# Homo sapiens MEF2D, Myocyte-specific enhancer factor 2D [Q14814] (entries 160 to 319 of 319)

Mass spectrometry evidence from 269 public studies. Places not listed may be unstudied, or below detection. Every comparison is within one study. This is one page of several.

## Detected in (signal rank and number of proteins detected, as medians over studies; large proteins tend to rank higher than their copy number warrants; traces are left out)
- colon organoids — rank 4900 of 7400 (1 study)
- U-87 MG cells — rank 5100 of 7900 (2 studies, 5000 to 5100)
- OECM-1 cells — rank 4700 of 6700 (1 study)
- LS180 cells — rank 6000 of 11000 (1 study)
- synovial membrane — rank 4800 of 7000 (1 study)
- HEK293 cells — rank 5200 of 8200 (7 studies, 1800 to 7400)
- Flp-In T-REx 293 cells — rank 5300 of 8300 (1 study)
- medulloblastoma — rank 5300 of 8200 (1 study)
- IMR-90 cells — rank 5400 of 8500 (1 study)
- HaCaT cells — rank 5600 of 9000 (2 studies, 5400 to 5800)
- iPSC-derived cardiomyocytes — rank 6200 of 11000 (1 study)
- medulloblastoma tumor — rank 5400 of 8300 (1 study)
- COR-L24 cells — rank 5500 of 8500 (1 study)
- PSN1 cells — rank 5600 of 8900 (1 study)
- endothelial colony forming cells — rank 5400 of 8300 (1 study)
- iPSC-derived retinal pigment epithelium — rank 5200 of 7600 (1 study)
- induced pluripotent stem cells — rank 5500 of 8100 (3 studies, 4700 to 6300)
- MIA PaCa-2 cells — rank 5600 of 8600 (1 study)
- iPSC-derived macrophages — rank 5800 of 9100 (1 study)
- NCI-H660 cells — rank 6000 of 9500 (1 study)
- colorectal tumor — rank 6300 of 10000 (1 study)
- SNU-C5 cells (Homo sapiens with Escherichia coli) — rank 6100 of 9100 (1 study)
- PANC-1 cells — rank 5900 of 8600 (1 study)
- embryoid bodies — rank 6600 of 9500 (1 study)

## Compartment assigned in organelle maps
- nucleus — NCI-H1568 cells, NCI-H1975 cells, NCI-H2009 cells, NCI-H727 cells, SGBS preadipocytes
- chromatin — U2OS cells, THP-1 cells

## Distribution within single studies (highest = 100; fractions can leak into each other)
- haematopoietic and lymphoid cancer cell lines 100, prostate cancer cell lines 84, skin cancer cell lines 77, soft tissue cancer cell lines 70, down to endometrium cancer cell lines 41
- SK-BR-3 cells 100, HCC1569 cells 88, HCC1954 cells 60, HCC70 cells 54, down to MCF7 cells 34
- SUM149PT cells 100, HCC1419 cells 86, HCC1143 cells 61, BT-20 cells 60, down to MCF7 cells 37
- HCC1599 cells 100, MDA-MB-468 cells 84, SUM185PE cells 78, MDA-MB-453 cells 70, down to HCC2157 cells 54
- OCI-AML3 cells 100, THP-1 cells 88, SIG-M5 cells 82, OCI-AML2 cells 75, down to HEL92.1.7 cells 5
- G-361 cells 100, SH-4 cells 75, SK-MEL-3 cells 60, A375 cells 57, down to SK-MEL-1 cells 32
- P30-OHKUBO cells 100, Kasumi-9 cells 84, LC4-1 cells 71, MHH-CALL-3 cells 51, down to BE-13 cells 13
- NOMO-1 cells 100, MOLM-16 cells 24, K562 cells 20

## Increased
- human A549 cells | NS1 G184R vs NS1 G184 virus (F103/M106 background) | 1.6x (n=6)
- human EW-3 Ewing sarcoma cells with doxycycline-inducible EWSR1-ERG shRNA | doxycycline-induced EWSR1-ERG knockdown vs untreated | 2x (n=3)
- laser-microdissected epithelial cells from human fallopian tube lesions and high-grade serous carcinoma | invasive carcinoma vs FOXJ1-negative epithelium | 1.7x (n=6)
- human HCCLM3 hepatocellular carcinoma cells | TGFB1 (10 ng/mL, 48 h) vs untreated | 3.5x (n=3)
- human HEK293T cells | chronic heat stress 39 °C for 1 day vs 37 °C, wild type | 1.5x (n=3)
- human HFFF-TERT fibroblasts | MG132 (from 2 h after infection) vs no MG132, in vaccinia virus infection at 12 h | 1.4x (n=3)
- H9 human embryonic stem cells differentiating into induced neurons by NGN2 induction | day 1 vs day 0 of neuronal differentiation | 2.1x (n=2)
- H9 human embryonic stem cells differentiating into induced neurons by NGN2 induction | day 2 vs day 0 of neuronal differentiation | 2.5x (n=2)
- H9 human embryonic stem cells differentiating into induced neurons by NGN2 induction | day 4 vs day 0 of neuronal differentiation | 2.6x (n=2)
- H9 human embryonic stem cells differentiating into induced neurons by NGN2 induction | day 6 vs day 0 of neuronal differentiation | 2.6x (n=2); this study has 3 more such comparisons
- immortalized human KM155C25 skeletal muscle satellite cells | differentiation day 2 (48 h) vs proliferating myoblasts (day -1) | 1.6x (n=3)
- immortalized human KM155C25 skeletal muscle satellite cells | differentiation day 3 (72 h) vs proliferating myoblasts (day -1) | 1.8x (n=3)
- immortalized human KM155C25 skeletal muscle satellite cells | differentiation day 4 (96 h) vs proliferating myoblasts (day -1) | 1.7x (n=3)
- human MDA-MB-231 triple-negative breast cancer cells | cisplatin-resistant vs cisplatin-sensitive | 1.6x (n=3)
- human NCI-H1944 lung adenocarcinoma cells | IFN-γ (48 h) vs no IFN-γ, both with negative control siRNA | 1.6x (n=3)
- human SH-SY5Y neuroblastoma cells | FT671 vs DMSO, undifferentiated | 1.5x (n=3)
- human SW1222 colorectal cancer cells | acidic pH 6.4 vs pH 7.4, both in hypoxia | 2.3x (n=3)

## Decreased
- human A375 melanoma cells | CR-1-31-B (10 nM, 36 h) vs DMSO | 1.7x (n=4)
- BRAF-inhibitor-resistant human A375R melanoma cells selected with PLX4032 | CR-1-31-B (10 nM, 36 h) vs DMSO | 1.9x (n=4)
- human A549-ACE2 cells | DZNep vs vehicle, mock-infected | 1.6x (n=4)
- human EW-7 Ewing sarcoma cells with doxycycline-inducible EWSR1-FLI1 shRNA | doxycycline-induced EWSR1-FLI1 knockdown vs untreated | 1.7x (n=3)
- human HEK cells with inducible His-tagged SPG7 | doxycycline-induced SPG7 E409Q vs uninduced (DMSO) | 1.6x (n=5)
- human HFFF-TERT telomerase-immortalised foreskin fibroblasts | MVA infection with cytosine arabinoside (18 h) vs mock-infected | 1.6x (n=2)
- human HL-60 acute myeloid leukemia cells | venetoclax-azacitidine resistant subline vs parental | 2x (n=4)
- human HMC3 microglial cells | narciclasine (24 h) vs DMSO | 2x (n=3)
- day-12 induced neurons derived from human H9 embryonic stem cells | ATG12 knockout vs wild type | 1.3x (n=3)
- decellularized extracellular matrix deposited by iPSC-derived cardiac fibroblasts | pro-fibrotic conditions (no bFGF, higher seeding density) vs control (bFGF) | 2.6x (n=3)
- human NGN3-inducible iPSC-derived neurons (NGN3m line) differentiated in culture | day 5 vs day 3 of doxycycline-induced NGN3 differentiation | quantified only in Day 3 (n=3)
- human Ff-I01 iPSCs differentiated into hepatocyte-like cells in 2D culture | day 9 of differentiation vs day 0 iPSCs | 1.4x (n=3)
- human Ff-I01 iPSCs differentiated into hepatocyte-like cells in 2D culture | day 21 of differentiation vs day 0 iPSCs | 1.8x (n=3)
- human JeKo-1 mantle cell lymphoma cells with CRISPR activation | CTL019 CAR-T cells (3 days) vs no CAR-T cells, non-targeting control | 1.9x (n=3)
- human KM-12 colorectal cancer cells | 100 nM CG-428 (2 h) vs DMSO | 1.6x (n=3)
- human LNCaP cells | compound T (48 h) vs DMSO | 3.3x (n=3)
- human MCF7 breast cancer cells | STARD7 shRNA knockdown vs control shRNA | 2.4x (n=3)
- human MCF7 breast cancer cells | long-term estrogen-deprived (LTED) vs parental, both serum-starved and unstimulated | 1.8x (n=3)
- human MDA-MB-231 breast cancer cells | palbociclib (7 days) vs DMSO, in serum-containing medium | 1.4x (n=2)
- human MDA-MB-231 breast cancer cells | palbociclib (7 days) vs DMSO, serum-free medium for the last 24 h | 1.4x (n=3)
- human MOLM-14 acute myeloid leukemia cells | 100 nM crenolanib vs DMSO control | 1.9x (n=3)
- human MOLM-14 acute myeloid leukemia cells | crenolanib plus HPI-1 combination vs DMSO control | 1.6x (n=3)
- human ReNcell neural stem cells differentiated into neurons | day 3 vs day 0 of neuronal induction, 2D culture | 1.6x (n=2)
- human ReNcell neural stem cells differentiated into neurons | day 8 vs day 0 of neuronal induction, 2D culture | 1.7x (n=2)
- human ReNcell neural stem cells differentiated into neurons | day 18 vs day 0 of neuronal induction, 2D culture | 1.7x (n=2)
- human SH-SY5Y neuroblastoma cells | differentiation for 10 days vs undifferentiated, wild type | 1.7x (n=3)
- undifferentiated human THP-1 monocytic cells | 20 nm ammonium gold nanoparticles (15 µg/mL, 24 h) vs untreated | 2.5x (n=3)
- human THP-1 monocytic cells | LPS (100 ng/ml, 24 h) vs untreated | 3x (n=3)
- human THP-1 cells | Semliki Forest virus infection vs mock | 1.7x (n=4)
- human THP-1 monocytic cells | 40 nM bis-HTE-dd-cGAMP for 18 h vs untreated | 1.9x (n=4)
- PMA-differentiated human THP-1 macrophages | MVA infection (12 h) vs mock-infected (12 h) | 1.7x (n=2)
- PMA-differentiated human THP-1 macrophages | MVA infection with cytosine arabinoside (12 h) vs mock-infected (12 h) | 1.8x (n=2)
- PMA-differentiated human THP-1 macrophages vs human THP-1 cells | PMA-differentiated M0 macrophages vs undifferentiated THP-1 monocytes | 3.5x (n=3)
- human U1 promonocytic cells latently infected with HIV-1 | DON vs untreated | 1.5x (n=3)
- human U1 promonocytic cells latently infected with HIV-1 | DON plus prostratin vs untreated | 1.4x (n=3)
- human WERI-RB1 retinoblastoma cells | etoposide-resistant WERI-ETOR vs parental WERI-RB1 | 1.9x (n=5)

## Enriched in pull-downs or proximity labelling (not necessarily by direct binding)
- streptavidin pull-downs of biotinylated proteins from human A375 melanoma cells expressing miniTurbo-tagged SOX10 vs streptavidin pull-downs of biotinylated proteins from human A375 melanoma cells expressing nuclear-localized miniTurbo | N-terminal miniTurbo-SOX10 pull-down vs NLS-miniTurbo control | quantified only in mT-SOX10 (n=3)
- BioID streptavidin pull-downs of BirA*-GR from human Flp-In T-REx 293 cells vs streptavidin pull-downs of BirA* control from human Flp-In T-REx 293 cells | BirA*-GR pull-down vs BirA* alone, both with dexamethasone | 5.6x (n=2)
- streptavidin BioID pull-downs from human HEK293 T-REx Flp-In cells | METTL3-BirA* (C-terminal) pull-down vs NLS-BirA* | 2.2x (n=4)
- streptavidin BioID pull-downs from human HEK293 T-REx Flp-In cells | BirA*-METTL3 (N-terminal) pull-down vs NLS-BirA* | 2.6x (n=4)
- BioID proximity-labeling pull-downs from human Flp-In T-REx 293 cells | BirA-ADAR1 p110 vs BirA-GFP, both poly(I:C) treated | quantified only in p110 poly(I:C) (n=3)
- pull-downs with recombinant AMP-Rlig1 from lysates of human HEK293 Rlig1-knockout cells vs pull-downs with beads alone from lysates of human HEK293 Rlig1-knockout cells | AMP-Rlig1 pull-down vs bead control, unstressed cells | quantified only in AMP-Rlig1 (n=3)
- pull-downs with recombinant K57A-Rlig1 from lysates of human HEK293 Rlig1-knockout cells vs pull-downs with beads alone from lysates of human HEK293 Rlig1-knockout cells | K57A-Rlig1 pull-down vs bead control, unstressed cells | quantified only in K57A-Rlig1 (n=3)
- GlcNAz click-chemistry pull-downs from human HEK293T cells | GlcNAz labeling vs no GlcNAz | 22x (n=3)
- streptavidin pull-downs of biotinylated proteins from human HEK293T cells expressing BioID-Myc constructs | BioID-Myc-EYA4 pull-down vs BioID-Myc alone | 4.2x (n=4)
- streptavidin pull-downs of biotinylated proteins from human HEK293T cells expressing miniTurbo fusions | MAFG miniTurbo pull-down (DMSO) vs NLS-miniTurbo control | quantified only in MAFG DMSO (n=2)
- streptavidin pull-downs of biotinylated proteins from human MRC-5/hTERT lung fibroblasts expressing TurboID fusions | IRF9-TurboID vs TurboID-GFP, both with IFN-α2 for 20 min | quantified only in IRF9 20 min (n=3)
- streptavidin pull-downs of biotinylated proteins from human MRC-5/hTERT lung fibroblasts expressing TurboID fusions | IRF9-TurboID vs TurboID-GFP, both with IFN-α2 for 120 min | quantified only in IRF9 120 min (n=3)
- anti-IgG, anti-CXXC1 and anti-SETD1 immunoprecipitations from human multiple myeloma cells | CXXC1 pull-down vs IgG control | quantified only in CXXC1 IP (n=4)
- neutravidin pull-downs of biotinylated proteins from human NB4 cells expressing BirA ligase | C/EBPα p42-BirA vs BirA alone | 5.7x (n=8)
- neutravidin pull-downs of biotinylated proteins from human NB4 cells expressing BirA ligase | C/EBPα p30-BirA vs BirA alone | 5.4x (n=4)
- streptavidin pull-downs of BioID fusions from human NCI-H660 cells | FOXA2-BioID vs GFP-BioID | quantified only in FOXA2 bait (n=3)
- nucleic acid affinity pull-downs from lysates of human THP-1 cells | double-stranded ISD vs single-stranded ISD DNA | 24x (n=3)
- streptavidin pull-downs from human U2OS cell lines stably expressing TurboID constructs | TurboID-PML wild type vs TurboID alone | 3.2x (n=3)
- streptavidin pull-downs from human U2OS cell lines stably expressing TurboID constructs | TurboID-PML 3MAS mutant vs TurboID alone | 3.1x (n=3)
- streptavidin pull-downs from human U2OS cells expressing myc-BirA* constructs | myc-BirA*-TLE1 proximity labelling vs myc-BirA* alone | 5.5x (n=2)
- streptavidin pull-downs from human U2OS cells expressing myc-BirA* constructs | myc-BirA*-TLE3 proximity labelling vs myc-BirA* alone | 5.8x (n=2)

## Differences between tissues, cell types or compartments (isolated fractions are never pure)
- Homo sapiens CD4+ T cells | membrane/organelle fraction vs cytosol, resting cells | 2.2x higher (n=3)

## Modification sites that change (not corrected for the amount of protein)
- S106 phosphorylation (Q14814): human pancreatic ductal adenocarcinoma cells | copanlisib plus subasumstat (24 h) vs vehicle control (24 h) | 1.8x higher (n=3)
- S121 phosphorylation (Q14814): human BL-2 Burkitt lymphoma cells | 30 min anti-IgM stimulation vs unstimulated, both with DMSO solvent | 1.4x higher (n=2)
- S121 phosphorylation (Q14814): washed blood platelets from healthy adult volunteers | CRP-XL (10 µg/ml, 5 min) vs resting | 2.4x higher (n=5)
- S121 phosphorylation (Q14814): human BT-474 cells | 10% serum (10 min) vs untreated | 11x higher (n=4)
- S121 phosphorylation (Q14814): human cardiac myocytes (HCM) in culture | 10% serum (10 min) vs untreated | 18x higher (n=4)
- S121 phosphorylation (Q14814): human DLD-1 cells | 10% serum (10 min) vs untreated | 10x higher (n=4)
- S121 phosphorylation (Q14814): human hepatocellular carcinoma cells, phosphopeptide-enriched | glucagon vs vehicle | 14x higher (n=4)
- S121 phosphorylation (Q14814): human MIA PaCa-2 cells | 10% serum (10 min) vs untreated | 2.7x higher (n=4)
- S121 phosphorylation (Q14814): human MM.1S multiple myeloma cells | z-VAD-FMK added to carfilzomib vs carfilzomib alone | 2.3x higher (n=3)
- S121 phosphorylation (Q14814): human retinal pigment epithelial cells | USP7 inhibitor (2 h) vs untreated | 1.4x higher (n=3)
- S121 phosphorylation (Q14814): human retinal pigment epithelial cells | USP7 inhibitor (4 h) vs untreated | 1.3x higher (n=2)
- S121 phosphorylation (Q14814): human retinal pigment epithelial cells | okadaic acid vs untreated | 1.3x higher (n=3)
- S121 phosphorylation (Q14814): human skin-derived mast cells cultured from skin | SCF (8 min) vs untreated | quantified only in SCF 8 min (n=3)
- S121 phosphorylation (Q14814): human SU-DHL-4 cells | additional 10% serum (10 min) vs untreated | 3x higher (n=4)
- S180 phosphorylation (Q14814): human BL-2 Burkitt lymphoma cells | 30 min anti-IgM stimulation vs unstimulated, both with DMSO solvent | 1.4x lower (n=2)
- S180 phosphorylation (Q14814): human BT-474 cells | 10% serum (10 min) vs untreated | 1.5x lower (n=4)
- S180 phosphorylation (Q14814): human cardiac myocytes (HCM) in culture | 10% serum (10 min) vs untreated | 2x lower (n=4)
- S180 phosphorylation (Q14814): human Jurkat T cells | activation for 6 h vs unstimulated | 1.5x lower (n=3)
- S180 phosphorylation (Q14814): human ML-1 cells | 10% serum (10 min) vs untreated | 2x lower (n=4)
- S180 phosphorylation (Q14814): human skin-derived mast cells cultured from skin | SCF (30 min) vs untreated | 3.6x lower (n=3)
- S180 phosphorylation (Q14814): human skin-derived mast cells cultured from foreskin tissue | SCF (30 min) vs untreated | 3.6x lower (n=3)
- S180 phosphorylation (Q14814): human U2OS osteosarcoma cells | ionizing irradiation vs untreated, RNA-Bee lysis | 1.7x lower (n=3)
- S192 phosphorylation (Q14814): human HaCaT cells | 10% serum (10 min) vs untreated | 47x lower (n=4)
- S192 phosphorylation (Q14814): human ML-1 cells | 10% serum (10 min) vs untreated | 3.5x lower (n=4)
- S231 phosphorylation (Q14814): human BT-474 cells | 10% serum (10 min) vs untreated | 1.7x lower (n=4)
- S231 phosphorylation (Q14814): human cardiac myocytes (HCM) in culture | 10% serum (10 min) vs untreated | 4.8x lower (n=4)
- S231 phosphorylation (Q14814): human HaCaT cells | 10% serum (10 min) vs untreated | 1.9x lower (n=4)
- S231 phosphorylation (Q14814): human ML-1 cells | 10% serum (10 min) vs untreated | 3.9x lower (n=4)
- S231 phosphorylation (Q14814): human pluripotent stem cells differentiating into cerebral organoids | 8 days vs 0 min of differentiation | 1.3x higher (n=4)
- S231 phosphorylation (Q14814): human U2OS osteosarcoma cells | ionizing irradiation vs untreated, urea lysis | 2.6x lower (n=3)
- S242 phosphorylation (Q14814): human BL-2 Burkitt lymphoma cells | 30 min anti-IgM stimulation vs unstimulated, both with DMSO solvent | 1.8x lower (n=2)
- S251 phosphorylation (Q14814): human 59M ovarian cancer cells | CT45 siRNA vs control siRNA, untreated | 1.6x lower (n=4)
- S251 phosphorylation (Q14814): human cardiac myocytes (HCM) in culture | 10% serum (10 min) vs untreated | 3.7x lower (n=4)
- S251 phosphorylation (Q14814): human DLD-1 cells | 10% serum (10 min) vs untreated | 1.7x lower (n=4)
- S251 phosphorylation (Q14814): human HaCaT cells | 10% serum (10 min) vs untreated | 2.7x lower (n=4)
- S251 phosphorylation (Q14814): human ML-1 cells | 10% serum (10 min) vs untreated | 2.7x lower (n=4)
- S251 phosphorylation (Q14814): differentiated human SGBS adipocytes at day 12 | 2 µM rosiglitazone vs solvent control | 2.4x lower (n=4)
- S251 phosphorylation (Q14814): differentiated human SGBS adipocytes at day 12 vs human SGBS preadipocytes | differentiated adipocytes (solvent) vs preadipocytes | 2.4x lower (n=4)
- S251 phosphorylation (Q14814): human skin-derived mast cells cultured from skin | SCF (8 min) vs untreated | 8.9x lower (n=3)
- S251 phosphorylation (Q14814): human skin-derived mast cells cultured from foreskin tissue | SCF (8 min) vs untreated | 8.9x lower (n=3)
- S444 phosphorylation (Q14814): human 59M ovarian cancer cells | CT45 siRNA vs control siRNA, untreated | 1.7x lower (n=4)
- S444 phosphorylation (Q14814): human coronary artery endothelial cells in culture | VEGFA (5 min) vs untreated | 1.9x lower (n=4)
- S444 phosphorylation (Q14814): human HaCaT cells | 10% serum (10 min) vs untreated | 3x lower (n=4)
- S444 phosphorylation (Q14814): human pluripotent stem cells differentiating into cerebral organoids | 8 days vs 0 min of differentiation | 1.5x lower (n=4)
- S450 phosphorylation (Q14814): human HaCaT cells | 10% serum (10 min) vs untreated | 3.7x lower (n=4)
- S450 phosphorylation (Q14814): human ML-1 cells | 10% serum (10 min) vs untreated | 3.3x lower (n=4)
- S472 phosphorylation (Q14814): CMAS knockout THP-1 macrophages stimulated with LPS | lipid-tethered Siglec-9 glycopolypeptide vs vehicle, both with LPS for 5 min | 1.4x higher (n=3)
- S508 phosphorylation (Q14814): human BL-2 Burkitt lymphoma cells | 30 min anti-IgM stimulation vs unstimulated, both with DMSO solvent | 1.6x lower (n=2)
- S98 phosphorylation (Q14814): human PANC-1 pancreatic carcinoma cells | vvDD-IL2 vaccinia virus infection vs mock | 1.3x lower (n=4)
- S98 phosphorylation (Q14814): human RPE-1 retinal pigment epithelial cells | DYRK1A(WT)-SFB overexpression vs parental | 1.9x higher (n=4)
- S98 phosphorylation (Q14814): human RPE-1 retinal pigment epithelial cells | kinase-dead DYRK1A(K188R)-SFB vs wild-type DYRK1A-SFB overexpression | 1.6x lower (n=4)